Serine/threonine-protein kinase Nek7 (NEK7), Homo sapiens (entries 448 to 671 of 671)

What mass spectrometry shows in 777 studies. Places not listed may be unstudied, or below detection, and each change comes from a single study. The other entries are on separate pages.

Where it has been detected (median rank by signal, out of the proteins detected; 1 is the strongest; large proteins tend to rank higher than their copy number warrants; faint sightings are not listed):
ovarian clear cell carcinoma cells [no. 3800 of 6100 (1 study)]
kidney cortex [no. 3800 of 6200 (1 study)]
jejunal enteroids [no. 4000 of 6700 (1 study)]
Huh7 cells (Homo sapiens with SARS coronavirus) [no. 3900 of 6500 (1 study)]
SW1463 cells [no. 4500 of 8600 (1 study)]
OVCAR-8 cells [no. 3900 of 6300 (2 studies, 3700 to 4000)]
OCI-Ly1 cells [no. 4400 of 7900 (1 study)]
TEX cells [no. 4000 of 6800 (1 study)]
pelvis bone marrow [no. 3600 of 5500 (1 study)]
A549 cells (Homo sapiens with Severe acute respiratory syndrome coronavirus 2) [no. 3800 of 6000 (2 studies, 2700 to 4900)]
CA1 region of hippocampus [no. 3600 of 5300 (1 study)]
jejunal mucosa [no. 4000 of 6400 (1 study)]
HepG2 cells [no. 4400 of 8000 (8 studies, middle half 3800 to 4600)]
iPSC-derived cardiac cells [no. 4100 of 6800 (1 study)]
RC-K8 cells [no. 4400 of 7800 (1 study)]
KCNR cells [no. 4600 of 8700 (1 study)]
iPSC-derived astrocytes [no. 4100 of 6900 (2 studies, 4000 to 4300)]
Hep3B2.1-7 cells [no. 4100 of 6600 (1 study)]
iPSC-derived neurons [no. 4500 of 8100 (3 studies, 4400 to 4800)]
NB4 cells [no. 3900 of 6000 (1 study)]
choroid plexus organoids [no. 4000 of 6300 (1 study)]
Ramos cells [no. 4100 of 6700 (2 studies, 3800 to 4400)]
renal proximal tubular epithelial cells (Homo sapiens with BK polyomavirus) [no. 4400 of 7500 (1 study)]
synovial membrane [no. 4200 of 7000 (1 study)]
iPSC-derived astrocytes (Homo sapiens with JC polyomavirus) [no. 4400 of 7600 (1 study)]
cerebral organoids [no. 4400 of 7500 (3 studies, 3400 to 4500)]
renal proximal tubular epithelial cells [no. 4400 of 7500 (1 study)]
U-937 cells [no. 4100 of 6400 (3 studies, 3300 to 5000)]
tumor [no. 4000 of 6200 (1 study)]
K029A cells [no. 4200 of 6600 (1 study)]
DKFZ-BT40 cells [no. 3900 of 5600 (1 study)]
pericytes [no. 4200 of 6500 (1 study)]
Mast97 cells [no. 4900 of 8700 (1 study)]
UT-7 cells [no. 4000 of 5900 (1 study)]
KM12 cells [no. 4400 of 6700 (1 study)]
PSN1 cells [no. 5000 of 8900 (1 study)]
cultured cancer cells [no. 4900 of 8300 (1 study)]
proximal tubular epithelial cells [no. 4300 of 6400 (1 study)]
U1 cells (Homo sapiens with Human immunodeficiency virus 1) [no. 4300 of 6400 (1 study)]
NALM-6 cells [no. 4900 of 8100 (1 study)]
A549-hACE2 cells (Homo sapiens with Severe acute respiratory syndrome coronavirus 2) [no. 4500 of 6700 (1 study)]
A549-hACE2 cells [no. 4500 of 6700 (1 study)]
pericytes (Homo sapiens with Severe acute respiratory syndrome coronavirus 2) [no. 4400 of 6500 (1 study)]
pericytes (Homo sapiens with Human immunodeficiency virus 1 with Severe acute respiratory syndrome coronavirus 2) [no. 4400 of 6500 (1 study)]
KBM-7 cells [no. 4800 of 7500 (1 study)]
patient-derived tumoroids [no. 4500 of 6600 (1 study)]
SU.86.86 cells [no. 5000 of 7900 (1 study)]
MEG-01 cells [no. 4800 of 7300 (2 studies, 4800 to 4900)]
OV231 cells [no. 4800 of 7200 (1 study)]
neural stem cells [no. 5300 of 8400 (2 studies, 4600 to 6100)]
induced pluripotent stem cells [no. 5700 of 8600 (2 studies, 5300 to 6000)]
NCI-H2030 cells [no. 5400 of 7900 (1 study)]
medulloblastoma [no. 5700 of 8200 (1 study)]
KYSE-270 cells [no. 5700 of 8300 (1 study)]
embryoid bodies [no. 6200 of 9500 (1 study)]
medulloblastoma tumor [no. 5800 of 8300 (1 study)]

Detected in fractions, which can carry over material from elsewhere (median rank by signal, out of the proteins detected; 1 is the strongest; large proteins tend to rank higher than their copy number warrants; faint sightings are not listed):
amniotic fluid, extracellular vesicles [no. 230 of 3400 (1 study)]
pancreatic stellate cells, cell surface [no. 230 of 1800 (1 study)]
SHEP21N cells, membranes [no. 440 of 3200 (1 study)]
BJ fibroblasts, protein aggregates [no. 430 of 1500 (1 study)]
IMR-90 cells, insoluble fraction [no. 1000 of 7300 (1 study)]
fibroblasts, cytosol (Homo sapiens with Murine respirovirus) [no. 1000 of 5900 (1 study)]
breast adipose tissue, extracellular vesicles [no. 670 of 2300 (1 study)]
fibroblasts, organelles (Homo sapiens with Murine respirovirus) [no. 1200 of 6700 (1 study)]
fibroblasts, cytosol [no. 1100 of 6100 (1 study)]
fibroblasts, organelles [no. 1200 of 6700 (1 study)]
foreskin fibroblasts, cytoplasm [no. 1100 of 5900 (1 study)]
engineered vascular tissue, ECM-enriched extract (guanidine) [no. 1300 of 7800 (1 study)]
Jurkat cells, extracellular vesicles [no. 1100 of 4100 (2 studies)]
engineered vascular tissue, soluble extract [no. 1600 of 8100 (1 study)]
blood plasma, depleted of abundant proteins [no. 1100 of 3900 (2 studies, 810 to 1500)]
spinal cord, synaptoneurosomes [no. 1400 of 5500 (1 study)]
brain white matter, myelin [no. 1300 of 4600 (1 study)]
fibroblasts, nucleus [no. 1800 of 6600 (1 study)]
fibroblasts, nucleus (Homo sapiens with Murine respirovirus) [no. 1800 of 6600 (1 study)]
iPSC-derived cardiac fibroblast matrix, decellularized extracellular matrix [no. 1700 of 5700 (1 study)]

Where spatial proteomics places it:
cytosol [SGBS adipocytes, SGBS preadipocytes, iPSC-CMs]
nucleus/chromatin [U2OS cells]

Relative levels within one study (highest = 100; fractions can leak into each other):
thyroid cancer cells 100, pleura cancer cell lines 74, urinary tract cancer cells 67, kidney cancer cell lines 60, down to upper aerodigestive tract cancer cell lines 26
hepatic stellate cells 100, Kupffer cells 22, liver sinusoidal endothelial cells 21, hepatocytes 11
foreskin fibroblasts 100, embryoid bodies 13, induced pluripotent stem cells 11
foreskin fibroblasts 100, embryoid bodies 26, embryonic stem cells 21
foreskin fibroblasts 100, embryoid bodies 24, embryonic stem cells 20
EBV B lymphoblastoid cells cell surface 100, KOPN-8 cells cell surface 73, SUP-B15 cells cell surface 54, BEL-1 cells cell surface 52, down to TOM-1 cells cell surface 23
OCI-AML3 cells 100, OCI-AML2 cells 54, SKM-1 cells 45, KG-1 cells 41, down to UT-7 cells 11
SK-MEL-1 cells 100, SH-4 cells 82, A375 cells 45, SK-MEL-3 cells 42, down to G-361 cells 25
MOLT-13 cells 100, MOLT-14 cells 66, A3 cells 66, Jurkat cells 51, down to MN-60 cells 17
COR-L24 cells 100, TT cells 98, SU.86.86 cells 45, KYSE-270 cells 29
iPSC-derived endothelial cells 100, HUVEC 39, induced pluripotent stem cells 5
Jurkat cells 100, CAL-33 cells 37, SK-N-AS cells 28, HEK293T cells 22
adipocytes 100, white adipose tissue 53, stromal vascular fraction 35
RPE1 cells 100, U2OS cells 55, HEK293T cells 33, HCT116 cells 23
SNU-182 cells 100, PH5CH hepatocytes 47, HLF cells 42, SNU-387 cells 41, down to HepG2 cells 7
SK-MEL-147 cells 100, Jurkat cells 72, BLM cells 62, LPS141 cells 49, down to MCF7 cells 16
Panc 10.05 cells 100, AsPC-1 cells 88, HPAC cells 69, SW1990 cells 28, down to PANC-1 cells 22
Jurkat cells 100, U2OS cells 20, LNCaP cells 18, HEK293 cells 17, down to HepG2 cells 2
SNU-182 cells 100, PH5CM-LTb1 cells 49, PH5CH cells 47, HLF cells 42, down to HepG2 cells 7
GIN31 cells 100, GIN8 cells 58, GIN28 cells 48, astrocytes 40
GIN31 cells membranes 100, GIN8 cells membranes 57, astrocytes membranes 56, GIN28 cells membranes 39
KURAMOCHI cells 100, ES-2 cells 71, IGROV1 cells 50, SK-OV-3 cells 47, down to CaOV3 cells 17

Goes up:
doxycycline-induced EWSR1-FLI1 knockdown vs untreated — human A673 Ewing sarcoma cells with doxycycline-inducible EWSR1-FLI1 shRNA — 1.6x (n=3)
term vs second trimester gestation — extracellular vesicles isolated from human amniotic fluid — 1.9x (n=6)
osteogenic induction for 14 days vs growth medium (day 0), mock control cells — human ASC/TERT1 adipose-derived mesenchymal stem cells carrying an empty vector — 1.5x (n=3)
BT-549 triple-negative breast cancer cells vs non-tumorigenic MCF-10A cells — human BT-549 breast cancer cells vs human MCF-10A breast epithelial cells — 8.8x (n=9)
60 days of differentiation vs undifferentiated stem cells — human neocortex-derived neuroepithelial stem cell cultures — 2.8x (n=3)
120 days of differentiation vs undifferentiated stem cells — human neocortex-derived neuroepithelial stem cell cultures — 2.8x (n=2)
gefitinib-resistant HCC827/GR vs parental HCC827 — human HCC827 lung adenocarcinoma cells — 4.3x (n=3)
TGFB1 (10 ng/mL, 48 h) vs untreated — human HCCLM3 hepatocellular carcinoma cells — 1.7x (n=3)
chronic heat stress 39 °C for 4 days vs 37 °C, wild type — human HEK293T cells — 1.6x (n=3)
chronic heat stress 39 °C for 4 days vs 37 °C, Hsp90α knockout — human HEK293T cells — 1.8x (n=3)
chronic heat stress 39 °C for 4 days vs 37 °C, Hsp90β knockout — human HEK293T cells — 1.5x (n=3)
miR-34a vs negative control siRNA — human HEK293T cells — 1.4x (n=5)
abasic-modified miR-34a vs negative control siRNA — human HEK293T cells — 1.4x (n=5)
14 days on 3D PDMS scaffolds vs day 0 — CD34-positive hematopoietic stem cells from mobilized peripheral blood of healthy donors, expanded in vitro — 1.6x (n=4)
elesclomol with CuCl2 vs vehicle (DMSO) — human HT-1080 fibrosarcoma cells — 1.3x (n=3)
ionizing radiation-induced senescence vs proliferating cells — human hTERT RPE-1 retinal pigment epithelial cells — 1.6x (n=4)
induced hepatocytes vs iPSCs, both control — induced hepatocytes differentiated from human iPSCs in culture vs human induced pluripotent stem cells — 2.8x (n=5)
day 1 vs day 0 of neuronal differentiation — H9 human embryonic stem cells differentiating into induced neurons by NGN2 induction — 1.7x (n=2)
day 2 vs day 0 of neuronal differentiation — H9 human embryonic stem cells differentiating into induced neurons by NGN2 induction — 2x (n=2)
day 4 vs day 0 of neuronal differentiation — H9 human embryonic stem cells differentiating into induced neurons by NGN2 induction — 2.8x (n=2)
day 6 vs day 0 of neuronal differentiation — H9 human embryonic stem cells differentiating into induced neurons by NGN2 induction — 3.4x (n=2); this study has 3 more such comparisons
day 7 of neuronal induction vs undifferentiated iPSCs — human iPSC-derived cells carrying doxycycline-inducible NGN2, cultured feeder-free — 5.1x (n=3)
day 14 of neuronal induction vs undifferentiated iPSCs — human iPSC-derived cells carrying doxycycline-inducible NGN2, cultured feeder-free — 5.1x (n=3)
pro-fibrotic conditions (no bFGF, higher seeding density) vs control (bFGF) — decellularized extracellular matrix deposited by iPSC-derived cardiac fibroblasts — 2.8x (n=3)
iPSC-derived endothelial cells (day 21) vs undifferentiated iPSCs — human iPSC-derived endothelial cells vs human induced pluripotent stem cells — 19x (n=3)
day 17 of differentiation vs day 0 — human induced pluripotent stem cells differentiated into keratinocytes in culture — 4.8x (n=5)
day 3 of neuronal differentiation vs undifferentiated iPSCs — human KOLF2.1J iPSCs differentiated into neurons in culture — 3.6x (n=5)
day 7 of neuronal differentiation vs undifferentiated iPSCs — human KOLF2.1J iPSCs differentiated into neurons in culture — 4.1x (n=5)
day 10 of neuronal differentiation vs undifferentiated iPSCs — human KOLF2.1J iPSCs differentiated into neurons in culture — 4.1x (n=5)
day 14 of neuronal differentiation vs undifferentiated iPSCs — human KOLF2.1J iPSCs differentiated into neurons in culture — 3.7x (n=5); this study has 2 more such comparisons
day 4 of differentiation vs day 0 iPSCs — human Ff-I01 iPSCs differentiated into hepatocyte-like cells in 2D culture — 2x (n=2)
day 11 of differentiation vs day 0 iPSCs — human Ff-I01 iPSCs differentiated into hepatocyte-like cells in 2D culture — 1.5x (n=3)
day 13 of differentiation vs day 0 iPSCs — human Ff-I01 iPSCs differentiated into hepatocyte-like cells in 2D culture — 1.5x (n=3)
day 21 of differentiation vs day 0 iPSCs — human Ff-I01 iPSCs differentiated into hepatocyte-like cells in 2D culture — 2.4x (n=3)
hepatocellular carcinoma tumor vs adjacent non-tumor tissue — liver tissue from patients with hepatocellular carcinoma — 2.4x (n=124)
hepatocellular carcinoma tumor vs adjacent non-tumorous liver — immune cell-depleted cell pellets (tumor, hepatocyte and stromal cells) from liver tissue of patients with hepatocellular carcinoma — 1.6x (n=29)
day 15 of differentiation vs day 0, wild type — human LUHMES cells differentiated towards neurons in culture — 1.8x (n=3)
MDA-MB-231 triple-negative breast cancer cells vs non-tumorigenic MCF-10A cells — human MDA-MB-231 breast cancer cells vs human MCF-10A breast epithelial cells — 7.7x (n=9)
doxycycline-induced EWSR1-FLI1 knockdown vs untreated — human MHH-ES-1 Ewing sarcoma cells with doxycycline-inducible EWSR1-FLI1 shRNA — 1.5x (n=3)
pancreatic ductal adenocarcinoma vs normal — formalin-fixed paraffin-embedded pancreas tissue from people — 1.9x (n=9)
day 59 duct-like organoids vs day 13 pancreatic progenitors — pancreatic cells differentiated in vitro from human embryonic stem cell line HUES8 — 1.5x (n=3)
long-term zinc treatment vs untreated — human PC-3 prostate cancer cells — 1.9x (n=3)
doxycycline-induced EWSR1-FLI1 knockdown vs untreated — human RD-ES Ewing sarcoma cells with doxycycline-inducible EWSR1-FLI1 shRNA — 2.1x (n=3)
miR-143 mimic vs scrambled control miRNA — primary human retinal endothelial cells — 1.6x (n=4)
palbociclib alone (enlarged) vs palbociclib plus Torin1 for 6 days — human RPE1 cells arrested in G1 with palbociclib — 1.5x (n=3)
periprosthetic joint infection vs non-infectious arthroplasty failure — sonicate fluid from arthroplasty components removed at revision surgery from people — 2.5x (n=24)
semantic dementia vs non-demented controls — laser-microdissected grey matter of temporal cortex from human post-mortem brain — 1.7x (n=22)
2% DMSO vs N2B27 medium without DMSO — human naive pluripotent stem cells differentiated in 2D culture toward trophectoderm — 1.9x
H2O2 (5 min) vs untreated — chromatin fraction of human U2OS cells — 1.7x (n=4)
etoposide-resistant WERI-ETOR vs parental WERI-RB1 — human WERI-RB1 retinoblastoma cells — 1.6x (n=5)

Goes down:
vemurafenib (24 h) vs untreated — human A375 melanoma cells — 1.6x (n=3)
HIV-1 and SARS-CoV-2 co-infection vs mock — primary human brain astrocytes cultured from healthy cortical tissue — 1.7x (n=3)
EBV infection (4 days) vs uninfected — primary B cells isolated from human peripheral blood and cultured — 1.9x (n=3)
EBV infection (7 days) vs uninfected — primary B cells isolated from human peripheral blood and cultured — 2x (n=3)
EBV infection (14 days) vs uninfected — primary B cells isolated from human peripheral blood and cultured — 2x (n=3)
EBV infection (28 days) vs uninfected — primary B cells isolated from human peripheral blood and cultured — 2.1x (n=3)
adipogenic differentiation (14 days) vs undifferentiated — human bone marrow-derived mesenchymal stromal cells expanded in culture — 8.3x (n=5)
development group (neonates and infants) vs children and adults — brain microvessels isolated from post-mortem human cortex — 2.6x (n=10)
FBL knockdown vs scrambled control, 96 h — cultured human cells — 1.5x (n=3)
rosiglitazone vs solvent control — adipocytes differentiated in culture from stromal vascular fraction cells of human subcutaneous adipose tissue — 2.3x (n=7)
ATP5MG-tFT expression vs no fusion protein — human HEK293 Flp-In T-REx cells — 1.5x (n=4)
HCMV infection (72 h) vs mock, in wild-type cells — human HFF-1 foreskin fibroblasts — 1.8x (n=4)
HCMV infection (48 h) vs mock, in ZAP knockout cells — human HFF-1 foreskin fibroblasts — 1.7x (n=4)
HCMV infection (72 h) vs mock, in ZAP knockout cells — human HFF-1 foreskin fibroblasts — 2.1x (n=4)
CD44 siRNA knockdown vs control — human Hs578T breast cancer cells — 1.4x (n=3)
iPSC 201B7 vs parental dermal fibroblasts — human induced pluripotent stem cells 201B7 vs human dermal fibroblasts HDF1388 in culture — 11x (n=3)
differentiation day 2 (48 h) vs proliferating myoblasts (day -1) — immortalized human KM155C25 skeletal muscle satellite cells — 1.4x (n=3)
differentiation day 3 (72 h) vs proliferating myoblasts (day -1) — immortalized human KM155C25 skeletal muscle satellite cells — 1.5x (n=3)
LNCaP prostate cancer cells vs benign RWPE-1 cells, both in MEM — human LNCaP prostate cancer cells vs human RWPE-1 benign prostate epithelial cells — 2.2x (n=3)
compound T (48 h) vs DMSO — human LNCaP cells — 1.5x (n=3)
STARD7 shRNA knockdown vs control shRNA — human MCF7 breast cancer cells — 2.1x (n=3)
palbociclib (7 days) vs DMSO — serum-free culture medium of human MDA-MB-231 breast cancer cells — 1.3x (n=3)
TR-57 (150 nM, 48 h) vs DMSO vehicle — human MDA-MB-231 triple-negative breast cancer cells — 2.1x (n=11)
radioresistant vs parental (radiosensitive) — human MDA-MB-231 triple-negative breast cancer cells — 1.6x (n=3)
formalin-fixed paraffin-embedded vs fresh frozen preservation — WHO grade I meningioma tumour tissue from patients — 1.8x (n=8)
E14 (1 µM, 18 h) vs DMSO — human MM.1S multiple myeloma cells — 1.6x (n=4)
LPS (100 ng/ml, 4 h) vs unstimulated — CD14+ monocytes purified from human peripheral blood and cultured 4 h in RPMI with 5% FCS — 13x (n=5)
radioresistant OE33R vs parental radiosensitive OE33P — human OE33 oesophageal adenocarcinoma cells — 1.6x (n=4)
doxycycline-induced CDS2 knockout vs DMSO vehicle — human OMM2.5 uveal melanoma cells expressing Cas9 with a doxycycline-inducible CDS2 sgRNA — 1.7x (n=3)
500 nM brequinar (7 days) vs DMSO — human PaTu-8902 pancreatic cancer cells — 1.6x (n=3)
5 uM brequinar (7 days) vs DMSO — human PaTu-8902 pancreatic cancer cells — 1.4x (n=3)
PC3 prostate cancer cells vs benign RWPE-1 cells, both in MEM — human PC3 prostate cancer cells vs human RWPE-1 benign prostate epithelial cells — 2.8x (n=3)
β-boswellic acid (50 µM, 48 h) vs untreated — human PC-3 prostate cancer cells — 1.8x (n=3)
day 18 vs day 0 of neuronal induction, 2D culture — human ReNcell neural stem cells differentiated into neurons — 1.5x (n=2)
12 h after enzymatic dissociation vs undissociated monolayer — human induced pluripotent stem cell-derived retinal pigment epithelium monolayers — 1.3x (n=3)
differentiation for 10 days vs undifferentiated, wild type — human SH-SY5Y neuroblastoma cells — 5.9x (n=3)
500 nM decitabine vs untreated — human SKOV3-IP1 ovarian cancer cells — 2.1x (n=3)
TBXT-inhibiting DARPin D4 vs control DARPin E3_5, both with non-targeting sgRNA — human UM-Chor1 chordoma cells expressing Cas9 — 2.6x (n=3)
TBXT-inhibiting DARPin D4 vs control DARPin E3_5, both with IGFBP3 knockout — human UM-Chor1 chordoma cells expressing Cas9 — 2.3x (n=3)

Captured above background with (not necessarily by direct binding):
GlcNAz labeling vs no GlcNAz — GlcNAz click-chemistry pull-downs from human HEK293T cells — 5.7x (n=3)
YFP-PML pull-down vs wild-type control pull-down, both untreated — anti-GFP nanobody pull-downs from nuclear extracts of human U2OS cells — 2x (n=4)

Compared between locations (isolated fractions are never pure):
primary adipocytes vs stromal vascular fraction — Homo sapiens — 2.9x higher (n=7)
cancer-associated fibroblasts vs cancer cell lines — Homo sapiens — 2.8x higher (n=3)
MAIT cells vs non-MAIT CD8+ T cells — FACS-sorted T cell populations from peripheral blood of healthy adult volunteers — 2.2x higher (n=3)
nucleus vs cytosol, resting cells — Homo sapiens CD4+ T cells — 2.4x lower (n=3)
membrane/organelle fraction vs cytosol, resting cells — Homo sapiens CD4+ T cells — 2.6x lower (n=3)
fibroblasts vs embryonic stem cells — Homo sapiens — 5.2x higher (n=3)
fibroblasts vs iPSCs — Homo sapiens — 8.6x higher (n=3)
foreskin fibroblasts vs H9 embryonic stem cells — Homo sapiens — 4.4x higher (n=3)
foreskin fibroblasts vs HS980 embryonic stem cells — Homo sapiens — 4.8x higher (n=3)
nuclear vs cytoplasmic fraction, mock-infected — Homo sapiens foreskin fibroblasts — 7.6x lower (n=3)
hepatic stellate cells vs hepatocytes — Homo sapiens — 9.8x higher (n=3)
HepG2 cells vs PH5CH hepatocytes — Homo sapiens — 6.8x lower (n=3)
HUVECs vs iPSCs — Homo sapiens — 6.8x higher (n=3)
hiPS cells vs HEK293 cells, both carrying inducible KRAB-dCas9 — Homo sapiens — 15x lower (n=3)
KURAMOCHI vs OVSAHO cells — Homo sapiens — 2.4x higher (n=6)
KURAMOCHI vs NIHOVCAR3 cells — Homo sapiens — 2.5x higher (n=6)
KURAMOCHI vs CAOV3 cells — Homo sapiens — 5.8x higher (n=6)
blood vessels vs alveoli — laser-microdissected formalin-fixed paraffin-embedded lung sections from people with idiopathic pulmonary fibrosis — 1.7x higher (n=3)
fibroblast-like synoviocytes vs mesenchymal stromal cells — Homo sapiens — 2.6x lower (n=5)
whole adipose tissue vs stromal vascular fraction — Homo sapiens — 1.6x higher (n=7)

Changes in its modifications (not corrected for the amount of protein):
K81 ubiquitylation (GlyGly on lysine) (Q8TDX7): atrial fibrillation vs sinus rhythm — left atrial appendage tissue of patients undergoing cardiac valve surgery — 2.2x higher (n=3)
S187 phosphorylation (Q8TDX7): overnight delay vs direct processing, both snap-frozen — mononuclear cells from acute myeloid leukemia patient blood, snap-frozen — 16x higher (n=2)
S188 phosphorylation (Q8TDX7): overnight delay vs direct processing, both snap-frozen — mononuclear cells from acute myeloid leukemia patient blood, snap-frozen — 14x higher (n=2)
S195 phosphorylation (Q8TDX7): 10% serum (10 min) vs untreated — human DLD-1 cells — 3.4x lower (n=4)
S195 phosphorylation (Q8TDX7): overnight delay vs direct processing, both snap-frozen — mononuclear cells from acute myeloid leukemia patient blood, snap-frozen — 13x higher (n=2)
S195 phosphorylation (Q8TDX7): cisplatin for 24 h vs untreated, V5 control cells — human OVCAR5 ovarian cancer cells — 14x lower (n=4)
S195 phosphorylation (Q8TDX7): cisplatin for 24 h vs untreated, V5-CT45 cells — human OVCAR5 ovarian cancer cells — 6.7x lower (n=4)
S5 phosphorylation (Q8TDX7): 10% serum (10 min) vs untreated — human cardiac myocytes (HCM) in culture — 20x lower (n=4)
S5 phosphorylation (Q8TDX7): 10% serum (10 min) vs untreated — human HaCaT cells — 7x lower (n=4)
S5 phosphorylation (Q8TDX7): okadaic acid vs untreated — human retinal pigment epithelial cells — 1.6x higher (n=3)
T190 phosphorylation (Q8TDX7): overnight delay vs direct processing, both snap-frozen — mononuclear cells from acute myeloid leukemia patient blood, snap-frozen — 13x higher (n=2)
T191 phosphorylation (Q8TDX7): overnight delay vs direct processing, both snap-frozen — mononuclear cells from acute myeloid leukemia patient blood, snap-frozen — 12x higher (n=2)
T191 phosphorylation (Q8TDX7): cisplatin for 24 h vs untreated, V5 control cells — human OVCAR5 ovarian cancer cells — 10x lower (n=4)